Title: fis (DNA-binding protein Fis), Klebsiella pneumoniae

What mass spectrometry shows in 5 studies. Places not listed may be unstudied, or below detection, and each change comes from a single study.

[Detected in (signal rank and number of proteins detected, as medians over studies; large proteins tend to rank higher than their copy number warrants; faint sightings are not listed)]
cultured cells; no. 440 of 1700 (5 studies, 190 to 1100)

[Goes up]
oxaborole-resistant mutant 1 vs wild type — Klebsiella pneumoniae cultured in LB medium to early stationary phase — 1.5× (n=4)
oxaborole-resistant mutant 2 vs wild type — Klebsiella pneumoniae cultured in LB medium to early stationary phase — 1.7× (n=4)